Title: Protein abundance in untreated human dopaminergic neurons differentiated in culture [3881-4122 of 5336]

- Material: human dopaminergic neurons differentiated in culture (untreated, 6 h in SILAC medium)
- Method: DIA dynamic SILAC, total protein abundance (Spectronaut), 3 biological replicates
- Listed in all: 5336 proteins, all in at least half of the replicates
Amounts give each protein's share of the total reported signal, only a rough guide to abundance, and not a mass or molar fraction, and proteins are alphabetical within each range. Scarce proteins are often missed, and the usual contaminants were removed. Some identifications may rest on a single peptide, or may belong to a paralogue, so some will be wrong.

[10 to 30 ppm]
{"Symbol": "ACADS", "Protein": "Short-chain specific acyl-CoA dehydrogenase, mitochondrial"}
{"Symbol": "ADPRHL1", "Protein": "Inactive ADP-ribosyltransferase ARH2"}
{"Symbol": "ANO8", "Protein": "Anoctamin-8"}
{"Symbol": "AP4S1", "Protein": "AP-4 complex subunit sigma-1"}
{"Symbol": "ARHGEF17", "Protein": "Rho guanine nucleotide exchange factor 17"}
{"Symbol": "ARL10", "Protein": "ADP-ribosylation factor-like protein 10"}
{"Symbol": "ARRB2", "Protein": "Beta-arrestin-2"}
{"Symbol": "ASCC1", "Protein": "Activating signal cointegrator 1 complex subunit 1"}
{"Symbol": "ATF2", "Protein": "Cyclic AMP-dependent transcription factor ATF-2"}
{"Symbol": "BCL9", "Protein": "B-cell CLL/lymphoma 9 protein"}
{"Symbol": "BMERB1", "Protein": "bMERB domain-containing protein 1"}
{"Symbol": "C1orf198", "Protein": "Uncharacterized protein C1orf198"}
{"Symbol": "CCDC12", "Protein": "Coiled-coil domain-containing protein 12"}
{"Symbol": "CCDC134", "Protein": "Coiled-coil domain-containing protein 134"}
{"Symbol": "CDC23", "Protein": "Cell division cycle protein 23 homolog"}
{"Symbol": "CDK2AP1", "Protein": "Cyclin-dependent kinase 2-associated protein 1"}
{"Symbol": "COMMD6", "Protein": "COMM domain-containing protein 6"}
{"Symbol": "CRELD2", "Protein": "Protein disulfide isomerase CRELD2"}
{"Symbol": "DAG1", "Protein": "Dystroglycan 1"}
{"Symbol": "DCAF1", "Protein": "DDB1- and CUL4-associated factor 1"}
{"Symbol": "DDX19B", "Protein": "RNA helicase"}
{"Symbol": "DGCR2", "Protein": "Integral membrane protein DGCR2/IDD"}
{"Symbol": "DGLUCY", "Protein": "D-glutamate cyclase, mitochondrial"}
{"Symbol": "DNAJC17", "Protein": "DnaJ homolog subfamily C member 17"}
{"Symbol": "DNPH1", "Protein": "5-hydroxymethyl-dUMP N-hydrolase"}
{"Symbol": "DOCK11", "Protein": "Dedicator of cytokinesis protein 11"}
{"Symbol": "DOCK3", "Protein": "Dedicator of cytokinesis protein 3"}
{"Symbol": "EAPP", "Protein": "E2F-associated phosphoprotein"}
{"Symbol": "EBNA1BP2", "Protein": "Probable rRNA-processing protein EBP2"}
{"Symbol": "EFL1", "Protein": "Elongation factor-like GTPase 1"}
{"Symbol": "ERC2", "Protein": "ERC protein 2"}
{"Symbol": "ERGIC2", "Protein": "Endoplasmic reticulum-Golgi intermediate compartment protein 2"}
{"Symbol": "FBXO2", "Protein": "F-box only protein 2"}
{"Symbol": "GALM", "Protein": "Galactose mutarotase"}
{"Symbol": "GDAP2", "Protein": "Ganglioside-induced differentiation-associated protein 2"}
{"Symbol": "GKAP1", "Protein": "G kinase-anchoring protein 1"}
{"Symbol": "GNPDA2", "Protein": "Glucosamine-6-phosphate deaminase 2"}
{"Symbol": "GOLGA1", "Protein": "Golgin subfamily A member 1"}
{"Symbol": "GPCPD1", "Protein": "Glycerophosphocholine phosphodiesterase GPCPD1"}
{"Symbol": "GRAMD4", "Protein": "GRAM domain-containing protein 4"}
{"Symbol": "HAT1", "Protein": "Histone acetyltransferase type B catalytic subunit"}
{"Symbol": "HECTD3", "Protein": "E3 ubiquitin-protein ligase HECTD3"}
{"Symbol": "HEMK2", "Protein": "Methyltransferase HEMK2"}
{"Symbol": "HSD17B11", "Protein": "Estradiol 17-beta-dehydrogenase 11"}
{"Symbol": "IQSEC1", "Protein": "IQ motif and SEC7 domain-containing protein 1"}
{"Symbol": "ITGAV", "Protein": "Integrin alpha-V"}
{"Symbol": "KIF3B", "Protein": "Kinesin-like protein KIF3B"}
{"Symbol": "KIFAP3", "Protein": "Kinesin-associated protein 3"}
{"Symbol": "KIFBP", "Protein": "KIF-binding protein"}
{"Symbol": "KPNA5", "Protein": "Importin subunit alpha-6"}
{"Symbol": "L1RE1", "Protein": "LINE-1 retrotransposable element ORF1 protein"}
{"Symbol": "LBX1", "Protein": "Transcription factor LBX1"}
{"Symbol": "LCLAT1", "Protein": "Lysocardiolipin acyltransferase 1"}
{"Symbol": "LNPEP", "Protein": "Leucyl-cystinyl aminopeptidase"}
{"Symbol": "LRRTM4", "Protein": "Leucine-rich repeat transmembrane neuronal protein 4"}
{"Symbol": "MCAM", "Protein": "Cell surface glycoprotein MUC18"}
{"Symbol": "MCMBP", "Protein": "Mini-chromosome maintenance complex-binding protein"}
{"Symbol": "MEGF9", "Protein": "Multiple epidermal growth factor-like domains protein 9"}
{"Symbol": "MID1", "Protein": "E3 ubiquitin-protein ligase Midline-1"}
{"Symbol": "MORC3", "Protein": "MORC family CW-type zinc finger protein 3"}
{"Symbol": "MRC2", "Protein": "C-type mannose receptor 2"}
{"Symbol": "MRPS14", "Protein": "Small ribosomal subunit protein uS14m"}
{"Symbol": "MRPS18B", "Protein": "Small ribosomal subunit protein mS40"}
{"Symbol": "MRPS5", "Protein": "Small ribosomal subunit protein uS5m"}
{"Symbol": "NBDY", "Protein": "Negative regulator of P-body association"}
{"Symbol": "NDRG1", "Protein": "Protein NDRG1"}
{"Symbol": "NIPSNAP3B", "Protein": "Protein NipSnap homolog 3B"}
{"Symbol": "NMNAT1", "Protein": "Nicotinamide/nicotinic acid mononucleotide adenylyltransferase 1"}
{"Symbol": "NMT2", "Protein": "Glycylpeptide N-tetradecanoyltransferase 2"}
{"Symbol": "NT5C3A", "Protein": "Cytosolic 5'-nucleotidase 3A"}
{"Symbol": "NT5C3B", "Protein": "7-methylguanosine phosphate-specific 5'-nucleotidase"}
{"Symbol": "OLFM1", "Protein": "Noelin"}
{"Symbol": "ORMDL3", "Protein": "ORM1-like protein 3"}
{"Symbol": "PCDH1", "Protein": "Protocadherin-1"}
{"Symbol": "PCDHGB4", "Protein": "Protocadherin gamma-B4"}
{"Symbol": "PDCL3", "Protein": "Phosducin-like protein 3"}
{"Symbol": "PEX11B", "Protein": "Peroxisomal membrane protein 11B"}
{"Symbol": "PIK3R1", "Protein": "Phosphatidylinositol 3-kinase regulatory subunit alpha"}
{"Symbol": "PIP4P2", "Protein": "Type 2 phosphatidylinositol 4,5-bisphosphate 4-phosphatase"}
{"Symbol": "PLS3", "Protein": "Plastin-3"}
{"Symbol": "PPDPF", "Protein": "Pancreatic progenitor cell differentiation and proliferation factor"}
{"Symbol": "PPWD1", "Protein": "Peptidylprolyl isomerase domain and WD repeat-containing protein 1"}
{"Symbol": "PRKRIP1", "Protein": "PRKR-interacting protein 1"}
{"Symbol": "PRMT2", "Protein": "Protein arginine N-methyltransferase 2"}
{"Symbol": "PRPSAP1", "Protein": "Phosphoribosyl pyrophosphate synthase-associated protein 1"}
{"Symbol": "RANBP9", "Protein": "Ran-binding protein 9"}
{"Symbol": "RBM7", "Protein": "RNA-binding protein 7"}
{"Symbol": "RDH13", "Protein": "Retinol dehydrogenase 13"}
{"Symbol": "RDH14", "Protein": "Retinol dehydrogenase 14"}
{"Symbol": "RGS7", "Protein": "Regulator of G-protein signaling 7"}
{"Symbol": "RNF113A", "Protein": "E3 ubiquitin-protein ligase RNF113A"}
{"Symbol": "S100A10", "Protein": "Protein S100-A10"}
{"Symbol": "SAMD1", "Protein": "Sterile alpha motif domain-containing protein 1"}
{"Symbol": "SCAPER", "Protein": "S phase cyclin A-associated protein in the endoplasmic reticulum"}
{"Symbol": "SDC1", "Protein": "Syndecan-1"}
{"Symbol": "SEC11C", "Protein": "Signal peptidase complex catalytic subunit SEC11C"}
{"Symbol": "SELENOT", "Protein": "Thioredoxin reductase-like selenoprotein T"}
{"Symbol": "SLC38A7", "Protein": "Sodium-coupled neutral amino acid transporter 7"}
{"Symbol": "SLC6A8", "Protein": "Sodium- and chloride-dependent creatine transporter 1"}
{"Symbol": "SNCB", "Protein": "Beta-synuclein"}
{"Symbol": "SPG7", "Protein": "Mitochondrial inner membrane m-AAA protease component paraplegin"}
{"Symbol": "STAT1", "Protein": "Signal transducer and activator of transcription 1-alpha/beta"}
{"Symbol": "STAT5B", "Protein": "Signal transducer and activator of transcription 5B"}
{"Symbol": "STK25", "Protein": "Serine/threonine-protein kinase 25"}
{"Symbol": "STK38L", "Protein": "Serine/threonine-protein kinase 38-like"}
{"Symbol": "STXBP3", "Protein": "Syntaxin-binding protein 3"}
{"Symbol": "TIMM21", "Protein": "Mitochondrial import inner membrane translocase subunit Tim21"}
{"Symbol": "TRRAP", "Protein": "Transformation/transcription domain-associated protein"}
{"Symbol": "TSR2", "Protein": "Pre-rRNA-processing protein TSR2 homolog"}
{"Symbol": "TTL", "Protein": "Tubulin--tyrosine ligase"}
{"Symbol": "TXLNG", "Protein": "Gamma-taxilin"}
{"Symbol": "UAP1", "Protein": "UDP-N-acetylhexosamine pyrophosphorylase"}
{"Symbol": "UBR1", "Protein": "E3 ubiquitin-protein ligase UBR1"}
{"Symbol": "VPS26C", "Protein": "Vacuolar protein sorting-associated protein 26C"}
{"Symbol": "VPS37C", "Protein": "Vacuolar protein sorting-associated protein 37C"}
{"Symbol": "VPS39", "Protein": "Vam6/Vps39-like protein"}
{"Symbol": "VPS52", "Protein": "Vacuolar protein sorting-associated protein 52 homolog"}
{"Symbol": "WAPL", "Protein": "Wings apart-like protein homolog"}
{"Symbol": "WNK3", "Protein": "Serine/threonine-protein kinase WNK3"}
{"Symbol": "YJU2", "Protein": "Splicing factor YJU2"}
{"Symbol": "ZC3H4", "Protein": "Zinc finger CCCH domain-containing protein 4"}
{"Symbol": "ZC3H7B", "Protein": "Zinc finger CCCH domain-containing protein 7B"}
{"Symbol": "ZMYM4", "Protein": "Zinc finger MYM-type protein 4"}
{"Symbol": "ZNF830", "Protein": "Zinc finger protein 830"}

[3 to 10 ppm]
{"Gene": "AAR2", "Protein": "Protein AAR2 homolog"}
{"Gene": "AFF4", "Protein": "AF4/FMR2 family member 4"}
{"Gene": "AKT1S1", "Protein": "Proline-rich AKT1 substrate 1"}
{"Gene": "ANKRD13A", "Protein": "Ankyrin repeat domain-containing protein 13A"}
{"Gene": "APLP1", "Protein": "Amyloid beta precursor like protein 1"}
{"Gene": "ARL1", "Protein": "ADP-ribosylation factor-like protein 1"}
{"Gene": "ARMH3", "Protein": "Armadillo-like helical domain-containing protein 3"}
{"Gene": "ASAP1", "Protein": "Arf-GAP with SH3 domain, ANK repeat and PH domain-containing protein 1"}
{"Gene": "BACH2", "Protein": "Transcription regulator protein BACH2"}
{"Gene": "BBLN", "Protein": "Bublin coiled-coil protein"}
{"Gene": "BCKDK", "Protein": "Branched-chain alpha-ketoacid dehydrogenase kinase"}
{"Gene": "BOLA1", "Protein": "BolA-like protein 1"}
{"Gene": "BTAF1", "Protein": "TATA-binding protein-associated factor 172"}
{"Gene": "C5orf24", "Protein": "UPF0461 protein C5orf24"}
{"Gene": "CAPN5", "Protein": "Calpain-5"}
{"Gene": "CAST", "Protein": "Calpastatin"}
{"Gene": "CDC42SE2", "Protein": "CDC42 small effector protein 2"}
{"Gene": "CDKN2AIPNL", "Protein": "CDKN2AIP N-terminal-like protein"}
{"Gene": "CLPTM1L", "Protein": "Lipid scramblase CLPTM1L"}
{"Gene": "CLUH", "Protein": "Clustered mitochondria protein homolog"}
{"Gene": "COL26A1", "Protein": "Collagen alpha-1(XXVI) chain"}
{"Gene": "COMMD7", "Protein": "COMM domain-containing protein 7"}
{"Gene": "CRBN", "Protein": "Protein cereblon"}
{"Gene": "CRELD1", "Protein": "Protein disulfide isomerase CRELD1"}
{"Gene": "CSNK1D", "Protein": "Casein kinase I isoform delta"}
{"Gene": "CYRIA", "Protein": "CYFIP-related Rac1 interactor A"}
{"Gene": "DACH1", "Protein": "Dachshund homolog 1"}
{"Gene": "DESI1", "Protein": "Desumoylating isopeptidase 1"}
{"Gene": "DGKE", "Protein": "Diacylglycerol kinase epsilon"}
{"Gene": "DIRAS1", "Protein": "GTP-binding protein Di-Ras1"}
{"Gene": "DLG5", "Protein": "Disks large homolog 5"}
{"Gene": "DPF3", "Protein": "Zinc finger protein DPF3"}
{"Gene": "EMC10", "Protein": "ER membrane protein complex subunit 10"}
{"Gene": "ERMP1", "Protein": "Endoplasmic reticulum metallopeptidase 1"}
{"Gene": "GABBR1", "Protein": "Gamma-aminobutyric acid type B receptor subunit 1"}
{"Gene": "GCH1", "Protein": "GTP cyclohydrolase 1"}
{"Gene": "GMIP", "Protein": "GEM-interacting protein"}
{"Gene": "GPR89A/GPR89B", "Protein": "Golgi pH regulator A"}
{"Gene": "GUSB", "Protein": "Beta-glucuronidase"}
{"Gene": "HAX1", "Protein": "HCLS1-associated protein X-1"}
{"Gene": "HGH1", "Protein": "Protein HGH1 homolog"}
{"Gene": "HMBOX1", "Protein": "Homeobox-containing protein 1"}
{"Gene": "ISLR2", "Protein": "Immunoglobulin superfamily containing leucine-rich repeat protein 2"}
{"Gene": "KCMF1", "Protein": "E3 ubiquitin-protein ligase KCMF1"}
{"Gene": "KDM1B", "Protein": "Lysine-specific histone demethylase 2"}
{"Gene": "KIAA1143", "Protein": "Uncharacterized protein KIAA1143"}
{"Gene": "LAGE3", "Protein": "EKC/KEOPS complex subunit LAGE3"}
{"Gene": "LARP4B", "Protein": "La-related protein 4B"}
{"Gene": "LETMD1", "Protein": "LETM1 domain-containing protein 1"}
{"Gene": "LRP8", "Protein": "Low-density lipoprotein receptor-related protein 8"}
{"Gene": "MB21D2", "Protein": "Nucleotidyltransferase MB21D2"}
{"Gene": "MBTD1", "Protein": "MBT domain-containing protein 1"}
{"Gene": "MCF2L", "Protein": "Guanine nucleotide exchange factor DBS"}
{"Gene": "MED30", "Protein": "Mediator of RNA polymerase II transcription subunit 30"}
{"Gene": "MEGF8", "Protein": "Multiple epidermal growth factor-like domains protein 8"}
{"Gene": "METTL13", "Protein": "eEF1A lysine and N-terminal methyltransferase"}
{"Gene": "MIA3", "Protein": "Transport and Golgi organization protein 1 homolog"}
{"Gene": "MICAL3", "Protein": "[F-actin]-monooxygenase MICAL3"}
{"Gene": "MICALL1", "Protein": "MICAL-like protein 1"}
{"Gene": "MIOS", "Protein": "GATOR2 complex protein MIOS"}
{"Gene": "MMS19", "Protein": "MMS19 nucleotide excision repair protein homolog"}
{"Gene": "MTHFR", "Protein": "Methylenetetrahydrofolate reductase (NADPH)"}
{"Gene": "MTOR", "Protein": "Serine/threonine-protein kinase mTOR"}
{"Gene": "MXRA7", "Protein": "Matrix-remodeling-associated protein 7"}
{"Gene": "MZT2B", "Protein": "Mitotic-spindle organizing protein 2B"}
{"Gene": "NIPBL", "Protein": "Nipped-B-like protein"}
{"Gene": "NOC2L", "Protein": "Nucleolar complex protein 2 homolog"}
{"Gene": "NTPCR", "Protein": "Cancer-related nucleoside-triphosphatase"}
{"Gene": "NUBPL", "Protein": "Iron-sulfur cluster transfer protein NUBPL"}
{"Gene": "PALLD", "Protein": "Palladin"}
{"Gene": "PAX2", "Protein": "Paired box protein Pax-2"}
{"Gene": "PBX2", "Protein": "Pre-B-cell leukemia transcription factor 2"}
{"Gene": "PCDHB2", "Protein": "Protocadherin beta-2"}
{"Gene": "PCLO", "Protein": "Protein piccolo"}
{"Gene": "PEG10", "Protein": "Retrotransposon-derived protein PEG10"}
{"Gene": "PLCB1", "Protein": "1-phosphatidylinositol 4,5-bisphosphate phosphodiesterase beta-1"}
{"Gene": "PLIN2", "Protein": "Perilipin-2"}
{"Gene": "PLXNB1", "Protein": "Plexin-B1"}
{"Gene": "PTGR3", "Protein": "Prostaglandin reductase 3"}
{"Gene": "PTP4A1", "Protein": "Protein tyrosine phosphatase type IVA 1"}
{"Gene": "PTPRJ", "Protein": "Receptor-type tyrosine-protein phosphatase eta"}
{"Gene": "RAB8A", "Protein": "Ras-related protein Rab-8A"}
{"Gene": "RNASET2", "Protein": "Ribonuclease T2"}
{"Gene": "RPAP3", "Protein": "RNA polymerase II-associated protein 3"}
{"Gene": "RSF1", "Protein": "Remodeling and spacing factor 1"}
{"Gene": "SCAF1", "Protein": "Splicing factor, arginine/serine-rich 19"}
{"Gene": "SCAF8", "Protein": "SR-related and CTD-associated factor 8"}
{"Gene": "SCN3A", "Protein": "Sodium channel protein type 3 subunit alpha"}
{"Gene": "SEC61A2", "Protein": "Protein transport protein Sec61 subunit alpha isoform 2"}
{"Gene": "SERPINI1", "Protein": "Neuroserpin"}
{"Gene": "SIRPA", "Protein": "Tyrosine-protein phosphatase non-receptor type substrate 1"}
{"Gene": "SIRT5", "Protein": "NAD-dependent protein deacylase sirtuin-5, mitochondrial"}
{"Gene": "SLC16A1", "Protein": "Monocarboxylate transporter 1"}
{"Gene": "SMARCA2", "Protein": "SWI/SNF related, matrix associated, actin dependent regulator of chromatin, subfamily a, member 2"}
{"Gene": "SNX18", "Protein": "Sorting nexin-18"}
{"Gene": "SNX24", "Protein": "Sorting nexin-24"}
{"Gene": "SOS1", "Protein": "Son of sevenless homolog 1"}
{"Gene": "SRP19", "Protein": "Signal recognition particle 19 kDa protein"}
{"Gene": "STK32C", "Protein": "Serine/threonine-protein kinase 32C"}
{"Gene": "STXBP6", "Protein": "Syntaxin-binding protein 6"}
{"Gene": "SUCLG2", "Protein": "Succinate--CoA ligase [GDP-forming] subunit beta, mitochondrial"}
{"Gene": "SUGP1", "Protein": "SURP and G-patch domain-containing protein 1"}
{"Gene": "TGOLN2", "Protein": "Trans-Golgi network integral membrane protein 2"}
{"Gene": "THOC6", "Protein": "THO complex subunit 6"}
{"Gene": "TLN1", "Protein": "Talin-1"}
{"Gene": "TMEM178B", "Protein": "Transmembrane protein 178B"}
{"Gene": "TP53RK", "Protein": "EKC/KEOPS complex subunit TP53RK"}
{"Gene": "TRAPPC12", "Protein": "Trafficking protein particle complex subunit 12"}
{"Gene": "TRIM27", "Protein": "Zinc finger protein RFP"}
{"Gene": "USE1", "Protein": "Vesicle transport protein USE1"}
{"Gene": "VIRMA", "Protein": "Protein virilizer homolog"}
{"Gene": "VPS53", "Protein": "Vacuolar protein sorting-associated protein 53 homolog"}
{"Gene": "VPS8", "Protein": "Vacuolar protein sorting-associated protein 8 homolog"}
{"Gene": "WWP2", "Protein": "NEDD4-like E3 ubiquitin-protein ligase WWP2"}
{"Gene": "XPR1", "Protein": "Solute carrier family 53 member 1"}
{"Gene": "YARS2", "Protein": "Tyrosine--tRNA ligase, mitochondrial"}
{"Gene": "YTHDF1", "Protein": "YTH domain-containing family protein 1"}
{"Gene": "ZNF22", "Protein": "Zinc finger protein 22"}